**DR1 (Protein Dr1) in Homo sapiens [Q01658] (entries 1 to 218 of 654)**

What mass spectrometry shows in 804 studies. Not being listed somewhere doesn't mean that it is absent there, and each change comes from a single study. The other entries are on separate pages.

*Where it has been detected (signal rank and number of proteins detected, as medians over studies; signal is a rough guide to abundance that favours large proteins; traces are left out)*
- SCaBER cells: #320 of 5400 (1 study)
- AGS cells: #470 of 5300 (3 studies, 440 to 1800)
- SCC-25 cells: #460 of 3300 (1 study)
- KM12 cells: #680 of 6700 (1 study)
- aortic smooth muscle cells: #620 of 5300 (1 study)
- MEG-01 cells: #760 of 7300 (2 studies, 540 to 980)
- LP-1 cells: #850 of 8100 (1 study)
- OPM-2 cells: #860 of 8100 (1 study)
- mobilized peripheral blood CD34+ cells: #890 of 8300 (1 study)
- NT2 cells: #770 of 6100 (2 studies, 610 to 940)
- HCT-15 cells: #770 of 5900 (2 studies, 120 to 1400)
- H1299 cells: #780 of 5900 (2 studies, 300 to 1300)
- CD8+ CAR-T cells: #820 of 6400 (1 study)
- lentoid bodies: #970 of 8700 (1 study)
- leukemic stem/progenitor cells: #1000 of 7800 (1 study)
- HEL cells: #840 of 5500 (1 study)
- prostate cancer cells: #1100 of 8400 (2 studies, 760 to 1400)
- AC16 cells: #1000 of 6500 (2 studies, 610 to 1400)
- telencephalic organoids: #970 of 5900 (1 study)
- OVCAR-8 cells: #990 of 6000 (3 studies, 920 to 1700)
- endometrium: #800 of 4000 (1 study)
- HMy2.C1R cells: #1100 of 7700 (1 study)
- chronic lymphocytic leukemia cells: #800 of 3800 (3 studies, 320 to 2000)
- A431 cells: #1000 of 6200 (4 studies, 870 to 3100)
- EGI-1 cells: #1000 of 5800 (1 study)
- LPS141 cells: #1100 of 6600 (1 study)
- neural stem cells: #1200 of 8400 (2 studies)
- SaOS-2 cells: #1100 of 5400 (2 studies, 250 to 1900)
- neural progenitor cells: #1200 of 6500 (4 studies, 1100 to 3900)
- epidermis: #710 of 2400 (2 studies, 670 to 760)
- HMEC-1 cells: #840 of 3300 (1 study)
- Merkel cell carcinoma xenograft tumor (Homo sapiens with Mus musculus): #1500 of 11000 (1 study)
- EBC-1 cells: #1100 of 5000 (2 studies, 1000 to 1100)
- iPSC-derived midbrain dopaminergic neurons: #1300 of 6800 (2 studies, 1100 to 1500)
- lymphoma cell lines: #1500 of 9100 (1 study)
- lung adenocarcinoma cells: #1300 of 7100 (2 studies, 1100 to 1600)
- QBI-293 cells: #1300 of 7000 (1 study)
- bone marrow mesenchymal progenitor cells: #940 of 3500 (1 study)
- oral squamous cell carcinoma: #1100 of 4600 (1 study)
- A2780 cells: #1400 of 7600 (2 studies, 1100 to 1700)
- KG-1a cells: #1300 of 6000 (1 study)
- VL-17A cells: #1300 of 6100 (1 study)
- 1321N1 cells: #1700 of 11000 (1 study)
- HEK293A cells: #1100 of 4400 (1 study)
- HEK293 Flp-In cells: #1500 of 8400 (1 study)
- adipose-derived stem cells: #930 of 3100 (1 study)
- skin organoid epidermis: #1400 of 7100 (1 study)
- striatum: #490 of 840 (1 study)
- endothelial colony forming cells: #1600 of 8300 (1 study)
- PSN1 cells: #1600 of 8900 (1 study)
- CD4+ T cells: #1500 of 7700 (3 studies, 370 to 5100)
- coronary artery endothelial cells: #1200 of 4800 (2 studies, 870 to 1500)
- NT2-D1 cells: #1200 of 4800 (1 study)
- SQ20B cells: #1000 of 3200 (1 study)
- iPSC-derived cardiomyocyte differentiation culture: #1200 of 4400 (1 study)
- thymus: #1000 of 3100 (1 study)
- iPSC-derived midbrain progenitor cells: #1500 of 6700 (1 study)
- RPMI-8226 cells: #1400 of 6200 (2 studies, 740 to 2100)
- cerebral organoids: #1500 of 6800 (5 studies, 550 to 4000)
- cerebellar cortex: #510 of 790 (1 study)
- LNCaP cells: #1500 of 6400 (4 studies, 1000 to 2300)
- HUVEC-CS cells: #1400 of 5900 (1 study)
- SK-MEL-2 cells: #1500 of 6600 (1 study)
- SK-BR-3 cells: #1300 of 4500 (2 studies, 690 to 1800)
- HMC3 cells: #1700 of 8100 (2 studies)
- LUHMES cells: #1300 of 4700 (2 studies, 1100 to 1600)
- intestinal organoid monolayers (Homo sapiens with microbial community): #1500 of 6300 (1 study)
- Huh7 xenograft tumor (Homo sapiens with Mus musculus): #1300 of 4400 (1 study)
- cholangiocytes: #1700 of 7500 (1 study)
- HAP1 cells: #1700 of 7100 (9 studies, middle half 1600 to 2500)
- SK-MEL-239 cells: #1400 of 4700 (1 study)
- naive T cells: #1500 of 5400 (1 study)
- peripheral blood AML blasts: #1500 of 5500 (1 study)
- aortic endothelial cells: #1800 of 8600 (1 study)
- BLM cells: #1800 of 7700 (1 study)
- melanoma: #1700 of 7300 (3 studies, 1100 to 4200)
- umbilical cord blood: #940 of 2200 (1 study)
- A1847 cells: #1300 of 4400 (1 study)
- SK-MEL-147 cells: #1800 of 8000 (1 study)
- cerebellum: #1200 of 3600 (2 studies, 880 to 1600)
- kidney organoids: #1300 of 3800 (2 studies, 860 to 1700)
- MelJuSo cells: #1700 of 6700 (1 study)
- Jurkat cells: #1600 of 6300 (16 studies, middle half 1100 to 2300)
- KG-1 cells: #1600 of 6000 (1 study)
- HEK293 cells: #1700 of 6500 (38 studies, middle half 1200 to 2300)
- LX-2 cells: #1800 of 7300 (2 studies, 1200 to 2400)
- trophectoderm-like cells: #2000 of 8600 (1 study)
- AMO-1 cells: #1300 of 3900 (2 studies, 1300 to 1400)
- SH-SY5Y cells: #1800 of 7500 (11 studies, middle half 1300 to 2900)
- pluripotent stem cells: #1600 of 5600 (1 study)
- conventional CD4+ T cells: #1200 of 3000 (1 study)
- prostate cancer organoids: #1800 of 7100 (1 study)
- UT-7 cells: #1600 of 5900 (1 study)
- DAOY cells: #1600 of 5900 (2 studies, 1500 to 1800)
- peripheral blood leukemia cells: #1600 of 5600 (3 studies, 1400 to 1800)
- SUP-T1 cells: #1100 of 2700 (2 studies, 650 to 1600)
- memory T cells: #1600 of 5500 (1 study)
- OCI cells: #1100 of 2900 (1 study)
- Flp-In 293 cells: #1900 of 7700 (1 study)
- tonsil: #1500 of 5000 (1 study)
- U251 cells: #1600 of 5400 (3 studies, 1600 to 2300)
- CD3+ T cells: #1200 of 3100 (1 study)
- colon organoids: #1900 of 7500 (1 study)
- CD4+ CAR-T cells: #1600 of 5100 (1 study)
- HEL92.1.7 cells: #1700 of 5800 (1 study)
- testis: #1400 of 3900 (2 studies, 480 to 2300)
- regulatory T cells: #1200 of 3100 (1 study)
- CHME3 cells: #1400 of 3800 (1 study)
- colorectal tumor: #2200 of 10000 (1 study)
- COR-L24 cells: #2000 of 8500 (1 study)
- brain endothelial cells: #2000 of 8500 (1 study)
- SNU-387 cells: #1800 of 6300 (2 studies, 800 to 2700)
- SW620 cells: #1800 of 6800 (3 studies, 1300 to 2600)
- exocrine pancreas: #1700 of 5800 (2 studies, 1500 to 1900)
- MO3.13 cells: #910 of 1600 (1 study)
- peripheral blood mononuclear cells: #1700 of 6100 (4 studies, 930 to 3600)
- NCI-H660 cells: #2200 of 9500 (1 study)
- CD34+ bone marrow cells: #1400 of 4100 (1 study)
- Panc-1 cells: #1900 of 7200 (4 studies, 1600 to 3500)
- choroid plexus organoids: #1800 of 6300 (1 study)
- iPS cells: #1400 of 3800 (4 studies, 980 to 1900)
- MUTZ-3 cells: #1500 of 4200 (1 study)
- HL-60 cells: #1700 of 5500 (2 studies, 1000 to 2400)
- hepatic progenitor cells: #1300 of 3400 (1 study)
- B-ALL cells: #980 of 1800 (1 study)
- U2OS cells: #1900 of 6600 (13 studies, middle half 1300 to 3100)
- THP-1 macrophages: #1600 of 4800 (10 studies, middle half 1300 to 1800)
- LM3 cells: #1700 of 5300 (1 study)
- lung endothelial cells: #2100 of 8500 (1 study)
- HGEK-16 gingival keratinocytes (Homo sapiens with Aggregatibacter actinomycetemcomitans): #1300 of 3300 (1 study)
- ChiPS4 cells: #1400 of 3900 (1 study)
- RPE1 cells: #1600 of 4600 (3 studies, 1300 to 3200)
- iPSC-derived cardiomyocytes: #1900 of 6400 (4 studies, 1300 to 2300)
- cardiac organoids: #1700 of 5200 (2 studies, 930 to 2500)
- HK-2 cells: #1600 of 4600 (2 studies, 1200 to 2100)
- T cells: #1600 of 4400 (4 studies, 1500 to 2100)
- neurons: #1800 of 5800 (1 study)
- SET-2 cells: #1800 of 5900 (1 study)
- KGN cells: #1600 of 4200 (2 studies, 1300 to 1800)
- HGEK-16 gingival keratinocytes: #1300 of 3100 (1 study)
- vertebra: #1800 of 5700 (1 study)
- 786-O cells: #970 of 1600 (1 study)
- HGEK-16 gingival keratinocytes (Homo sapiens with Aggregatibacter aphrophilus): #1400 of 3300 (1 study)
- SUM159PT cells: #1800 of 5500 (3 studies, 1800 to 2900)
- prostate: #1600 of 4700 (2 studies, 1300 to 2000)
- spleen: #1400 of 3200 (1 study)
- HPB-ALL cells: #1400 of 3200 (1 study)
- cortical neurons: #1100 of 2200 (1 study)
- EOL-1 cells: #1900 of 5900 (1 study)
- MDA-MB-436 cells: #980 of 1600 (1 study)
- kidney endothelial cells: #2200 of 8500 (1 study)
- astrocytes: #1400 of 3200 (2 studies, 1200 to 1600)
- hepatocyte-like cells: #1400 of 3300 (1 study)
- patient-derived glioblastoma cells: #1600 of 4100 (1 study)
- HT-1080 cells: #2000 of 6600 (4 studies, 1200 to 3700)
- T-REx-293 cells: #2100 of 7100 (2 studies, 1200 to 2900)
- HSC-6 cells: #1400 of 3200 (1 study)
- breast tumor: #1600 of 4100 (3 studies, 930 to 1700)
- monocyte-derived macrophages: #1900 of 5800 (4 studies, 1600 to 2900)
- SK-N-BE(2)-C cells: #1700 of 4700 (1 study)
- LS174T cells: #1900 of 6000 (1 study)
- HCT116 cells: #1900 of 5700 (29 studies, middle half 1400 to 3000)
- DU145 cells: #2000 of 6200 (2 studies, 1800 to 2100)
- MV4-11 cells: #2000 of 6300 (6 studies, 1300 to 2400)
- HaCaT cells: #2300 of 8400 (3 studies, 1200 to 3600)
- Ewing sarcoma cells: #2100 of 7300 (1 study)
- cardiac endothelial cells: #2300 of 8400 (1 study)
- KM12SM cells: #2100 of 6700 (1 study)
- RKO cells: #2000 of 6500 (6 studies, 740 to 3600)
- liver endothelial cells: #2300 of 8400 (1 study)
- HGEK-16 gingival keratinocytes (Homo sapiens with Aggregatibacter aphrophilus with Aggregatibacter actinomycetemcomitans): #1500 of 3300 (1 study)
- iPSC-derived endothelial cells: #2100 of 6700 (1 study)
- dermal fibroblasts: #1900 of 5700 (5 studies, 820 to 3200)
- MD55A3 cells: #2200 of 7700 (1 study)
- RS4;11 cells: #1900 of 5800 (1 study)
- dentate gyrus: #1800 of 4900 (1 study)
- monocytes: #1500 of 3400 (2 studies, 1400 to 1600)
- articular chondrocytes: #2200 of 7200 (1 study)
- ME-1 cells: #2000 of 5800 (1 study)
- A431/CCKBR cells: #1500 of 3500 (1 study)
- OCI-AML5 cells: #2000 of 5900 (1 study)
- K562 cells: #2000 of 6100 (17 studies, middle half 1500 to 2800)
- MM.1S cells: #2000 of 5600 (8 studies, middle half 1200 to 2400)
- BEAS-2B cells: #1900 of 5100 (2 studies, 780 to 3000)
- blastocyst: #2000 of 5800 (1 study)
- PC-3 cells: #2100 of 6600 (8 studies, middle half 1000 to 2400)
- RD cells: #2300 of 7700 (2 studies, 1500 to 3100)
- glioma stem cells: #2400 of 8500 (2 studies, 2000 to 2900)
- SU-DIPGXIII cells: #1300 of 2600 (1 study)
- KYSE-270 cells: #2400 of 8300 (1 study)
- VCaP cells: #2100 of 6300 (2 studies, 1400 to 2800)
- medulloblastoma: #2300 of 7700 (2 studies, 1900 to 2800)
- bone marrow: #1700 of 3800 (2 studies, 1200 to 2100)
- Ramos cells: #2000 of 5500 (4 studies, 1500 to 3200)
- BJ-5ta cells: #2100 of 6400 (1 study)
- CD8+ T cells: #1400 of 2600 (1 study)
- carotid atherosclerotic plaque: #1800 of 4400 (1 study)
- Mono-Mac-6 cells: #2100 of 6000 (1 study)
- neutrophils: #1700 of 4100 (2 studies, 1500 to 1900)
- brain microvascular endothelial cells: #1900 of 4900 (5 studies, 1500 to 2400)
- THP-1 cells: #2000 of 5500 (14 studies, middle half 1400 to 2400)
- dental pulp stem cells: #1800 of 4400 (1 study)
- BE(2)-C cells: #2300 of 7400 (1 study)
- melanoma tumor: #1400 of 2700 (1 study)
- PLB-985 cells: #2100 of 5900 (1 study)
- frontal lobe: #1500 of 3000 (1 study)
- BT-474 cells: #2400 of 8000 (2 studies, 1600 to 3300)
- granulosa cells: #2000 of 5200 (2 studies, 1400 to 2500)
- HEK293T cells: #2000 of 5600 (34 studies, middle half 1300 to 2500)
- LOUCY cells: #1700 of 3600 (1 study)
- MCF10A cells: #2300 of 6800 (6 studies, 1600 to 2800)
- peripheral blood leukocytes: #1800 of 4100 (1 study)
- HT-29 cells: #2700 of 9100 (3 studies, 1200 to 4000)
- Caki-1 cells: #1300 of 2200 (1 study)
- pancreatic islets: #2000 of 5200 (2 studies, 1600 to 2400)
- liver metastasis: #2400 of 7000 (1 study)
- SD-1 cells: #2100 of 5700 (1 study)
- SK-N-SH cells (Homo sapiens with West Nile virus): #1600 of 3200 (1 study)